Calnexin-HA capture of ER membranes from mock-infected human A549 cells versus untagged parental cells

Human A549 lung epithelial cells stably expressing calnexin with a C-terminal HA tag, and parental cells without the tag, were mock-inoculated. They were lysed without detergent, and the post-mitochondrial fraction was separated on a sucrose gradient. The ER-containing fractions were then captured on anti-HA beads. Because calnexin is an ER membrane chaperone, comparing tagged with untagged cells separates material brought down with ER membranes from proteins that stick to the beads.

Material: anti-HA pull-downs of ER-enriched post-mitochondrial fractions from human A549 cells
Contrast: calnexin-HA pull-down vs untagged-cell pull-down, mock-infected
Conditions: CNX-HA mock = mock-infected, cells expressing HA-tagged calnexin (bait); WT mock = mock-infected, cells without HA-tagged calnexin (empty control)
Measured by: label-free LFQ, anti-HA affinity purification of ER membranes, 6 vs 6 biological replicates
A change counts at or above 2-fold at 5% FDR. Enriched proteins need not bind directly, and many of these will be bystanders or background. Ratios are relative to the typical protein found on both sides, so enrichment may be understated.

Of 1217 proteins compared, 271 were enriched.

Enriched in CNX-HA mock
CALR  46×, q=4e-05
PRKCSH  38×, q=4e-05
PLOD2  32×, q=7e-05
HSD17B12  32×, q=5e-05
AGR2  30×, q=0.0002
P4HB  29×, q=4e-05
FKBP2  29×, q=0.0008
PON2  29×, q=7e-05
PPIB  29×, q=4e-05
STT3A  28×, q=9e-05
TBL2  26×, q=4e-05
PDIA3  25×, q=0.0001
GANAB  25×, q=0.0001
CANX  24×, q=4e-05
SPTLC1  23×, q=2e-05
FKBP10  23×, q=2e-05
ERLIN2  22×, q=0.0003
EMC1  22×, q=5e-05
HYOU1  22×, q=5e-05
TOR1AIP2  21×, q=2e-05
PDIA4  20×, q=6e-05
STIM1  20×, q=7e-05
ITGB1  19×, q=5e-05
PLOD1  19×, q=6e-05
LAMB1  19×, q=0.0004
POR  19×, q=8e-05
RCN1  19×, q=6e-05
CCDC47  19×, q=5e-05
SLC27A2  18×, q=0.0001
PRDX4  18×, q=0.0002
CES1  18×, q=0.0004
HMOX2  17×, q=4e-05
FADS2  17×, q=0.0002
AUP1  16×, q=0.0005
ZMPSTE24  16×, q=4e-05
ATP5F1A  15×, q=0.0005
ATP2A2  15×, q=6e-05
ESYT1  15×, q=4e-05
CLPTM1  15×, q=7e-05
CKAP4  15×, q=0.0002
NOMO1  15×, q=0.0002
LRRC59  15×, q=6e-05
MESD  15×, q=0.0003
UGGT1  14×, q=5e-05
SERPINH1  14×, q=0.0001
MIA2  14×, q=4e-05
DNAJB12  14×, q=6e-05
PDIA6  13×, q=6e-05
ASPH  13×, q=9e-05
TXNDC5  13×, q=0.0005
COLGALT1  13×, q=8e-05
ERP29  13×, q=0.0002
NSDHL  13×, q=6e-05
AGPS  13×, q=0.0003
ALDH3A2  13×, q=0.0001
RPN2  13×, q=0.0002
SCD  13×, q=7e-05
EPHX1  13×, q=6e-05
PGRMC1  13×, q=6e-05
SGPL1  13×, q=0.0004
HSD17B11  13×, q=0.001
RPN1  13×, q=7e-05
MIA3  12×, q=4e-05
TMEM214  12×, q=0.0009
TECR  12×, q=6e-05
AIFM1  12×, q=0.0009
MLEC  12×, q=4e-05
CYP4F11  12×, q=7e-05
HSP90B1  12×, q=4e-05
HSD17B4  11×, q=7e-05
LPGAT1  11×, q=0.003
TMEM205  11×, q=0.005
SEC61B  11×, q=0.0002
CNPY2  11×, q=0.001
KTN1  11×, q=0.0002
MOGS  11×, q=0.001
ACSL3  11×, q=5e-05
SOAT1  10×, q=0.001
LCLAT1  10×, q=0.001
SACM1L  10×, q=0.002
TRAM1  10×, q=0.0002
HSPA5  10×, q=4e-05
BCAP29  10×, q=0.0001
DDOST  9.9×, q=0.0002
STT3B  9.7×, q=4e-05
ESYT2  9.6×, q=5e-05
MTDH  9.5×, q=0.001
SEC61A1  9.5×, q=9e-05
CYB5B  9.3×, q=4e-05
SRPRA  9×, q=0.0003
PCYOX1  9×, q=0.003
PTRH2  8.9×, q=0.002
CLPTM1L  8.8×, q=0.001
CALU  8.8×, q=7e-05
BCAP31  8.7×, q=5e-05
IKBIP  8.6×, q=0.0008
EMD  8.4×, q=5e-05
MXRA7  8.4×, q=0.0003
NCEH1  8.2×, q=0.002
MDH2  8×, q=0.004
SSR4  8×, q=6e-05
TUFM  8×, q=0.003
TMEM109  8×, q=4e-05
SURF4  7.9×, q=5e-05
HACD3  7.7×, q=0.002
TMTC3  7.7×, q=0.002
NUP210  7.6×, q=0.002
VAPB  7.3×, q=7e-05
REEP5  7.2×, q=7e-05
RETSAT  7.2×, q=0.003
GRAMD1A  7.2×, q=7e-05
SPCS2  7.1×, q=0.0004
DHRS7  7.1×, q=0.004
SRPRB  7.1×, q=0.0007
CDS2  7×, q=0.003
CYP2S1  7×, q=0.0009
ERLIN1  6.9×, q=0.003
SLC25A5/SLC25A4  6.8×, q=0.004
TMX1  6.8×, q=0.0006
HM13  6.8×, q=0.003
UFL1  6.8×, q=0.002
ECH1  6.8×, q=0.003
PTPN1  6.7×, q=0.003
TMX3  6.6×, q=0.005
ERP44  6.6×, q=0.01
IMMT  6.6×, q=0.0008
ATL3  6.6×, q=0.0001
CYBA  6.5×, q=0.004
SPCS3  6.5×, q=0.0008
ADPGK  6.5×, q=0.0003
ATP5F1B  6.4×, q=0.03
PTGES  6.4×, q=0.005
P3H1  6.4×, q=0.0008
RNF5  6.4×, q=0.005
ELMOD2  6.3×, q=0.006
UBXN4  6.3×, q=7e-05
SYVN1  6.3×, q=0.004
MGST1  6.2×, q=0.009
VAPA  6.2×, q=5e-05
CYB5R3  6.2×, q=0.005
FAF2  5.9×, q=0.006
TMEM33  5.9×, q=0.006
ATL2  5.8×, q=0.0006
MAGT1  5.8×, q=0.002
RRBP1  5.7×, q=0.0009
LRPAP1  5.7×, q=0.004
JAGN1  5.7×, q=0.0003
CHP1  5.6×, q=0.001
NPTN  5.6×, q=0.005
APMAP  5.6×, q=0.0008
ERGIC1  5.5×, q=9e-05
PRXL2A  5.5×, q=0.006
RDH11  5.5×, q=0.0008
LRPPRC  5.4×, q=0.001
CS  5.4×, q=0.006
CLCC1  5.4×, q=0.006
P4HA2  5.4×, q=0.009
SEC62  5.4×, q=0.0008
DNAJC10  5.3×, q=0.007
HSPD1  5.3×, q=0.004
UBE2G2  5.1×, q=0.01
SCP2  5.1×, q=0.0003
TMEM14C  5×, q=0.009
RNF170  4.8×, q=0.009
ABHD12  4.8×, q=0.01
PHB2  4.6×, q=0.02
FDFT1  4.6×, q=0.01
B2M  4.6×, q=0.01
TOR1AIP1  4.5×, q=0.003
RER1  4.5×, q=0.005
ANKLE2  4.5×, q=0.008
ERMP1  4.5×, q=0.002
ARL6IP5  4.5×, q=0.001
EMC2  4.4×, q=0.01
TIMM50  4.3×, q=0.01
RAB10  4.3×, q=0.0003
VDAC1  4.3×, q=0.02
COX4I1  4.3×, q=0.005
RAB21  4.3×, q=0.0007
TMEM43  4.2×, q=0.02
SERPINE1  4.2×, q=0.02
ETFA  4.2×, q=0.02
NCLN  4.1×, q=0.0004
MOV10  4.1×, q=0.03
CAMLG  4.1×, q=0.01
LAMA5  4×, q=0.0003
UQCRC2  4×, q=0.02
HACD2  4×, q=0.02
CYB5A  3.9×, q=0.0008
SEL1L  3.9×, q=0.02
CAT  3.9×, q=0.004
STOML2  3.9×, q=0.03
TMCO1  3.8×, q=0.02
ORMDL2  3.7×, q=0.02
CPT1A  3.7×, q=0.007
VCP  3.7×, q=0.0001
SLC3A2  3.7×, q=0.0007
VKORC1L1  3.7×, q=0.02
SLC12A2  3.6×, q=0.03
FKBP9  3.6×, q=0.002
SPTLC2  3.6×, q=0.02
RAB5C  3.5×, q=0.0007
SEC22B  3.5×, q=0.009
GOLT1B  3.4×, q=0.002
LAMC1  3.3×, q=0.04
HMOX1  3.3×, q=0.003
ITGAV  3.3×, q=0.03
LEMD2  3.3×, q=0.03
HSPE1  3.3×, q=0.04
HTATIP2  3.2×, q=0.001
TMED9  3.1×, q=0.003
RTN4  3.1×, q=0.0008
PTPN2  3.1×, q=0.04
CNTN1  3×, q=0.005
ATP5PB  2.9×, q=0.01
RAB11B/RAB11A  2.9×, q=0.005
RAB2A  2.9×, q=0.001
ALG2  2.8×, q=0.05
SLC7A5  2.8×, q=0.001
BANF1  2.8×, q=0.005
RAB18  2.7×, q=0.03
LMAN1  2.7×, q=0.002
RAB7A  2.6×, q=0.03
APP  2.6×, q=0.02
NUCB2  2.5×, q=0.006
RDH14  2.4×, q=0.008
TMED2  2.4×, q=0.004
CD44  2.3×, q=0.01
GPC1  2.3×, q=0.002
RAB5B  2.2×, q=0.04
CD99  2.2×, q=0.03
COX6C  2.2×, q=0.04
RAB6A  2.1×, q=0.01
RAB1B  2.1×, q=0.008
TMED1  2×, q=0.04

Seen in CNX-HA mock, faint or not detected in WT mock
MANF  6/6 replicates
ELOVL1  6/6 replicates
CDIPT  6/6 replicates
UNC93B1  6/6 replicates
BNIP1  5/6 replicates
MMGT1  6/6 replicates
TMEM245  6/6 replicates
EMC3  6/6 replicates
DHCR24  6/6 replicates
ECI2  5/6 replicates
DERL1  6/6 replicates
BSG  5/6 replicates
LPCAT1  6/6 replicates
OS9  6/6 replicates
ACOX1  5/6 replicates
ZW10  6/6 replicates
DDRGK1  6/6 replicates
PNPT1  5/6 replicates
MANBAL  6/6 replicates
SIGMAR1  5/6 replicates
FADS1  6/6 replicates
TMEM164  6/6 replicates
SDF2L1  5/6 replicates
VMA21  5/6 replicates
CHID1  6/6 replicates
WFS1  5/6 replicates
SSBP1  6/6 replicates
PIGK  6/6 replicates
DNAJB11  6/6 replicates
THEM6  6/6 replicates
RAB27B  5/6 replicates
ATP1B3  5/6 replicates
MRPL12  5/6 replicates
SCD5  5/6 replicates
POFUT1  6/6 replicates
MINPP1  6/6 replicates

Proteins of the ER lumen and membrane lead the list: calreticulin, protein disulfide-isomerases (P4HB, PDIA3, PDIA4), peptidyl-prolyl isomerases (PPIB, FKBP2, FKBP10), both glucosidase II subunits, the oligosaccharyltransferase subunit STT3A and several ER membrane complex subunits. Because whole membranes were captured without detergent, these are co-purifying ER components rather than only direct calnexin binders. Mitochondrial proteins as a class are also enriched, which likely reflects membranes closely attached to the ER.